## HAUS2 – HAUS augmin-like complex subunit 2, Homo sapiens [Q9NVX0]

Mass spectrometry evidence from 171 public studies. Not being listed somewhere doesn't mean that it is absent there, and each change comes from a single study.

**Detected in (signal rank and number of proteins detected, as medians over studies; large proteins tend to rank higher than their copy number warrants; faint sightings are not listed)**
- hESC-derived organoids; rank 1600 of 7200 (1 study)
- MAST109 cells; rank 2300 of 8700 (1 study)
- Mast97 cells; rank 2400 of 8700 (1 study)
- KCNR cells; rank 2800 of 8700 (1 study)
- cancer cell lines; rank 2600 of 7300 (1 study)
- K029A cells; rank 2700 of 6300 (1 study)
- umbilical vein endothelial cells; rank 2800 of 6500 (1 study)
- SNU-C5 cells; rank 3200 of 8000 (1 study)
- MOLT-4 cells; rank 2900 of 6100 (1 study)
- SNU-C5 cells (Homo sapiens with Escherichia coli); rank 3500 of 9100 (1 study)
- HMC3 cells; rank 3400 of 8200 (1 study)
- 1321N1 cells; rank 4000 of 11000 (1 study)
- OCI-Ly1 cells; rank 3500 of 7900 (1 study)
- MIA PaCa-2 cells; rank 3400 of 6500 (2 studies, 3300 to 3400)
- embryonic stem cells; rank 4000 of 9000 (3 studies, 3900 to 5900)
- THP-1 cells; rank 3100 of 5400 (2 studies, 2000 to 4200)
- cerebral organoids; rank 3600 of 7200 (2 studies, 2000 to 5200)
- LS1034 cells; rank 3800 of 7900 (1 study)
- AML cells; rank 3200 of 5700 (1 study)
- OV81.2 cells; rank 3700 of 7200 (1 study)
- Flp-In 293 cells; rank 3800 of 7700 (1 study)
- glioblastoma cells; rank 3800 of 7200 (1 study)
- embryoid bodies; rank 4300 of 9500 (1 study)
- SW480 cells; rank 4100 of 8500 (3 studies, 3600 to 5800)
- SK-MEL-28 cells; rank 4700 of 11000 (1 study)
- K562 cells; rank 3500 of 6000 (10 studies, middle half 3100 to 4200)
- SUM159PT cells; rank 3400 of 5500 (1 study)
- MOLM-13 cells; rank 3800 of 6600 (2 studies, 1500 to 6000)
- melanoma cells; rank 4000 of 7400 (1 study)
- lymphoma cell lines; rank 4400 of 9100 (1 study)
- HAP1 cells; rank 4000 of 7300 (6 studies, 3700 to 5800)
- T-ALL cells; rank 4100 of 7500 (1 study)
- HaCaT cells; rank 3600 of 5800 (1 study)
- A549 cells (Homo sapiens with Influenza A virus); rank 4100 of 7300 (2 studies, 3700 to 4500)
- D283 Med cells; rank 4700 of 9600 (1 study)
- A375 cells; rank 4400 of 8000 (4 studies, 3500 to 4800)
- trophectoderm-like cells; rank 4500 of 8600 (1 study)
- HCT116 cells; rank 4400 of 7900 (6 studies, 2200 to 5900)
- TEX cells; rank 4000 of 6800 (1 study)
- SEM cells; rank 4400 of 8100 (1 study)
- SNU-423 cells; rank 4000 of 6600 (1 study)
- induced pluripotent stem cells; rank 4400 of 8100 (5 studies, 4300 to 5400)
- MEL202 R625G-DEG cells; rank 4400 of 7900 (1 study)
- HaCaT cells (Homo sapiens with Human alphaherpesvirus 1); rank 3800 of 5800 (1 study)
- A2780 cells; rank 4300 of 7600 (2 studies, 3500 to 5100)
- HEK293T cells (Homo sapiens with Severe acute respiratory syndrome coronavirus 2); rank 3600 of 5200 (1 study)
- SH-SY5Y cells; rank 4700 of 8700 (7 studies, 2600 to 5300)
- A549 cells; rank 4900 of 9300 (3 studies, 4500 to 6000)
- NCI-H660 cells; rank 4900 of 9500 (1 study)
- T-REx-293 cells; rank 4800 of 8900 (1 study)
- A549-hACE2 cells (Homo sapiens with Severe acute respiratory syndrome coronavirus 2); rank 4200 of 6700 (1 study)
- U937 cells; rank 4400 of 7300 (1 study)
- germinal vesicle oocytes; rank 4000 of 6000 (1 study)
- GP2d cells; rank 4200 of 6700 (1 study)
- RKO cells; rank 4100 of 6300 (2 studies, 3600 to 4600)
- A549-ACE2 cells (Homo sapiens with Severe acute respiratory syndrome coronavirus 2); rank 3900 of 5700 (1 study)
- dermal microvascular endothelial cells; rank 4200 of 6500 (1 study)
- Hep3B2.1-7 cells; rank 4200 of 6600 (1 study)
- HEK293T cells; rank 4500 of 7600 (13 studies, middle half 4200 to 4800)
- Jurkat cells; rank 4500 of 7500 (7 studies, 4000 to 5600)
- MDA-MB-468 cells; rank 5400 of 11000 (1 study)
- Huh7 cells; rank 5000 of 9000 (4 studies, 3900 to 5300)
- MDA-MB-231 cells; rank 4700 of 7900 (2 studies, 3400 to 6000)
- HEK293 cells; rank 4600 of 7700 (13 studies, middle half 4100 to 5400)
- A549-hACE2 cells; rank 4300 of 6700 (1 study)
- iPSC-derived midbrain progenitor cells; rank 4300 of 6700 (1 study)
- neural stem cells; rank 4800 of 8400 (2 studies, 4500 to 5200)
- PC-3 cells; rank 5100 of 9000 (1 study)
- RC-K8 cells; rank 4800 of 7800 (1 study)
- Ramos cells; rank 4400 of 6600 (1 study)
- LNCaP cells; rank 5100 of 8800 (1 study)
- giant cell tumor of bone cells; rank 4600 of 7000 (1 study)
- GSC456 glioblastoma stem cells; rank 4600 of 7000 (1 study)
- OECM-1 cells; rank 4500 of 6700 (1 study)
- IMR-90 cells; rank 4800 of 7500 (1 study)
- Huh7 cells (Homo sapiens with Severe acute respiratory syndrome coronavirus 2); rank 4900 of 7600 (1 study)
- SW1990 cells; rank 4700 of 7000 (1 study)
- SK-MEL-2 cells; rank 4500 of 6600 (1 study)
- KM12 cells; rank 4600 of 6700 (1 study)
- urothelial cells (Homo sapiens with BK polyomavirus); rank 4900 of 7500 (1 study)
- 293T cells (Homo sapiens with Severe acute respiratory syndrome coronavirus 2); rank 4900 of 7600 (1 study)
- NALM-6 cells; rank 5100 of 8100 (1 study)
- LS180 cells; rank 5900 of 11000 (1 study)
- liver sinusoidal endothelial cells; rank 4700 of 6800 (1 study)
- iPSC-derived astrocytes (Homo sapiens with JC polyomavirus); rank 5000 of 7600 (1 study)
- Calu-3 cells (Homo sapiens with Severe acute respiratory syndrome coronavirus 2); rank 4900 of 7400 (1 study)
- 293T cells; rank 5000 of 7600 (1 study)
- cholangiocytes; rank 5000 of 7500 (1 study)
- SaOS-2 cells; rank 4800 of 7000 (1 study)
- osteosarcoma cells; rank 4900 of 7100 (1 study)
- urothelial cells; rank 5000 of 7500 (1 study)
- iPSC-derived cardiomyocytes; rank 5400 of 8600 (2 studies, 4300 to 6400)
- HEK293 Flp-In cells; rank 5400 of 8400 (1 study)
- cultured cancer cells; rank 5400 of 8300 (1 study)
- HFFF-TERT fibroblasts (Homo sapiens with human cytomegalovirus); rank 5000 of 7300 (1 study)
- renal proximal tubular epithelial cells; rank 5100 of 7500 (1 study)
- iPSC-derived macrophages; rank 5700 of 9100 (1 study)
- foreskin fibroblasts; rank 5600 of 8800 (1 study)
- BE(2)-C cells; rank 5200 of 7400 (1 study)
- renal proximal tubular epithelial cells (Homo sapiens with BK polyomavirus); rank 5200 of 7500 (1 study)
- HT-29 cells; rank 5600 of 8600 (2 studies, 4400 to 6800)
- MM.1S cells; rank 5500 of 8300 (1 study)
- BT-20 cells; rank 5500 of 8100 (1 study)
- HepG2 cells; rank 5500 of 8000 (6 studies, 4200 to 5900)
- PANC-1 cells; rank 5700 of 8400 (1 study)
- U2OS cells; rank 6000 of 9000 (2 studies, 5200 to 6700)
- JJN-3 cells; rank 5800 of 8400 (1 study)
- DLD-1 cells; rank 6000 of 8900 (3 studies, 4600 to 6400)
- Flp-In T-REx 293 cells; rank 5800 of 8300 (1 study)
- Merkel cell carcinoma xenograft tumor (Homo sapiens with Mus musculus); rank 7000 of 11000 (1 study)

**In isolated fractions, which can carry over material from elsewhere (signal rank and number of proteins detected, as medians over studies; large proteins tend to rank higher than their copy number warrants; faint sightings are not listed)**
- KE-37 cells, centrosomes; rank 670 of 3000 (1 study)

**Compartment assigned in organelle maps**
- nucleus (UniProt gives cytoplasm and cytoskeleton); U2OS cells, Flp-In 293 cells

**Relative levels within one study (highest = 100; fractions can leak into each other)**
- SUM149PT cells 100, CAL-51 cells 70, MDA-MB-157 cells 65, BT-20 cells 64, down to HCC1419 cells 35

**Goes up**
- osteogenic induction for 14 days vs growth medium (day 0), mock control cells [human ASC/TERT1 adipose-derived mesenchymal stem cells carrying an empty vector]: quantified only in mock day 14 (n=3)
- EBV infection (4 days) vs uninfected [primary B cells isolated from human peripheral blood and cultured]: 1.6× (n=3)
- EBV infection (7 days) vs uninfected [primary B cells isolated from human peripheral blood and cultured]: 1.6× (n=3)
- SARS-CoV-2 infection (24 h) vs mock [human Calu-3 cells]: 1.7× (n=3)
- iPSC 201B7 vs parental dermal fibroblasts [human induced pluripotent stem cells 201B7 vs human dermal fibroblasts HDF1388 in culture]: 4.1× (n=3)
- passage 0 vs day 17 of differentiation [human induced pluripotent stem cells differentiated into keratinocytes in culture]: 1.7× (n=5)
- day 14 of neuronal differentiation vs undifferentiated iPSCs [human KOLF2.1J iPSCs differentiated into neurons in culture]: 2.2× (n=5)
- large cell neuroendocrine carcinoma vs adenocarcinoma [early-stage non-small cell lung cancer tumours]: 1.5× (n=10)
- radioresistant vs parental (radiosensitive) [human MDA-MB-231 triple-negative breast cancer cells]: 1.7× (n=3)
- crenolanib plus HPI-1 combination vs DMSO control [human MOLM-14 acute myeloid leukemia cells]: 1.7× (n=3)

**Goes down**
- 6 Gy irradiation (48 h) vs untreated, in PBRM1 knockout cells [human 1BR3-hTERT immortalized fibroblasts]: 1.7× (n=2)
- NS1 G184R vs NS1 G184 virus (dsRNA-binding mutant, F103/M106 background) [human A549 cells]: 1.6× (n=6)
- bleomycin (60 ug/mL, 72 h) vs DMSO control [human A549 lung adenocarcinoma cells]: 2.4× (n=5)
- SARS-CoV-2 infection vs mock, both vehicle-treated [primary normal human bronchial epithelial cells (NHBE) grown in culture]: quantified only in mock vehicle (n=6)
- embryoid body differentiation vs undifferentiated stem cells [embryoid bodies differentiated from human HS980 embryonic stem cells vs human HS980 embryonic stem cells]: 1.4× (n=3)
- YRDC knockdown vs control knockdown, both in high threonine medium [human GSC456 glioblastoma stem cells]: 1.3× (n=4)
- replicative senescent vs proliferative [NP-40-insoluble fraction of human IMR90 lung fibroblasts]: 1.6× (n=4)
- replicative senescent vs proliferative, both ATP-supplemented [NP-40-insoluble fraction of human IMR90 lung fibroblasts]: 1.6× (n=4)
- replicative senescent vs proliferative [total lysate of human IMR90 lung fibroblasts]: 2× (n=4)
- Inflachromene (5 days) vs untreated [proliferative early-passage human IMR90 lung fibroblasts]: quantified only in untreated (n=3)
- serum starvation (0.01% FBS, 1 day) vs complete medium [proliferative early-passage human IMR90 lung fibroblasts]: 2.1× (n=3)
- day 1 vs day 0 of neuronal differentiation [H9 human embryonic stem cells differentiating into induced neurons by NGN2 induction]: 1.5× (n=2)
- day 2 vs day 0 of neuronal differentiation [H9 human embryonic stem cells differentiating into induced neurons by NGN2 induction]: 1.5× (n=2)
- day 4 vs day 0 of neuronal differentiation [H9 human embryonic stem cells differentiating into induced neurons by NGN2 induction]: 1.5× (n=2)
- day 6 vs day 0 of neuronal differentiation [H9 human embryonic stem cells differentiating into induced neurons by NGN2 induction]: 1.6× (n=2); this study has 3 more such comparisons
- day 7 of neuronal induction vs undifferentiated iPSCs [human iPSC-derived cells carrying doxycycline-inducible NGN2, cultured feeder-free]: 1.7× (n=3)
- day 14 of neuronal induction vs undifferentiated iPSCs [human iPSC-derived cells carrying doxycycline-inducible NGN2, cultured feeder-free]: 1.6× (n=3)
- day 60 vs day 5 of maturation, wild type [human iPSC-derived cardiomyocytes]: 3.4× (n=3)
- day 17 of differentiation vs day 0 [human induced pluripotent stem cells differentiated into keratinocytes in culture]: 2.4× (n=5)
- day 5 vs day 0 of doxycycline-induced NGN3 differentiation [human NGN3-inducible iPSC-derived neurons (NGN3m line) differentiated in culture]: quantified only in Day 0 (n=3)
- day 7 of differentiation vs day 0 iPSCs [human Ff-I01 iPSCs differentiated into hepatocyte-like cells in 2D culture]: 2.3× (n=3)
- day 9 of differentiation vs day 0 iPSCs [human Ff-I01 iPSCs differentiated into hepatocyte-like cells in 2D culture]: 2.5× (n=3)
- day 11 of differentiation vs day 0 iPSCs [human Ff-I01 iPSCs differentiated into hepatocyte-like cells in 2D culture]: 2.5× (n=3)
- day 13 of differentiation vs day 0 iPSCs [human Ff-I01 iPSCs differentiated into hepatocyte-like cells in 2D culture]: 2.9× (n=3); this study has 2 more such comparisons
- apical-out suspension culture vs Matrigel culture, both in differentiation medium for 6 days [human jejunal enteroids derived from adult stem cells]: 3.3× (n=4)
- palbociclib (7 days) vs DMSO, in serum-containing medium [human MDA-MB-231 breast cancer cells]: 1.5× (n=2)
- RMC-7977 (24 h) vs DMSO [human PANC-1 pancreatic cancer cells]: 1.6× (n=3)
- RMC-7977 (168 h) vs DMSO [human PANC-1 pancreatic cancer cells]: 1.6× (n=3)
- day 3 vs day 0 of neuronal induction, 2D culture [human ReNcell neural stem cells differentiated into neurons]: 1.5× (n=2)
- day 8 vs day 0 of neuronal induction, 2D culture [human ReNcell neural stem cells differentiated into neurons]: 1.9× (n=2)
- day 18 vs day 0 of neuronal induction, 2D culture [human ReNcell neural stem cells differentiated into neurons]: 1.4× (n=2)
- FT671 vs DMSO, undifferentiated [human SH-SY5Y neuroblastoma cells]: 2.9× (n=3)
- differentiation for 10 days vs undifferentiated, wild type [human SH-SY5Y neuroblastoma cells]: 2.6× (n=3)
- temozolomide for 6 days vs untreated [human U251 glioblastoma cells under continuous temozolomide treatment]: 1.6× (n=5)

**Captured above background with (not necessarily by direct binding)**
- PLK1-3HA pull-down vs control pull-down [anti-HA pull-downs from human cultured cells arrested in mitosis with nocodazole and treated with BI-2536]: 5.6× (n=6)
- TurboID-RNF10 (24 h) pull-down vs TurboID-eGFP (6 h induction) pull-down [streptavidin pull-downs of biotinylated proteins from human HEK293 Flp-In cells expressing TurboID-RNF10 vs streptavidin pull-downs of biotinylated proteins from human HEK293 Flp-In cells expressing TurboID-eGFP]: 3.4× (n=3)
- GFP-TRIB3 C-terminal deletion pull-down vs GFP alone [anti-GFP pull-downs from human HEK293T cells transiently expressing GFP-fusion proteins]: quantified only in TRIB3 dC (n=3)
- PSMA4-BirA* pull-down vs BirA* alone [streptavidin pull-downs from human HEK293T (Flp-In T-REx 293) cells with tetracycline-induced expression of the biotin ligase BirA*, grown with biotin]: 3.3× (n=4)
- PSMC2-BirA* pull-down vs BirA* alone [streptavidin pull-downs from human HEK293T (Flp-In T-REx 293) cells with tetracycline-induced expression of the biotin ligase BirA*, grown with biotin]: 5.1× (n=4)

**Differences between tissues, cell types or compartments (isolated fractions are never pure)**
- nucleus vs cytosol, resting cells [Homo sapiens CD4+ T cells]: 1.4× lower (n=3)
- membrane/organelle fraction vs cytosol, resting cells [Homo sapiens CD4+ T cells]: 1.8× lower (n=3)
- HepG2 cells vs PH5CH hepatocytes [Homo sapiens]: 2.5× lower (n=3)
- HLE cells vs PH5CH hepatocytes [Homo sapiens]: 1.8× lower (n=3)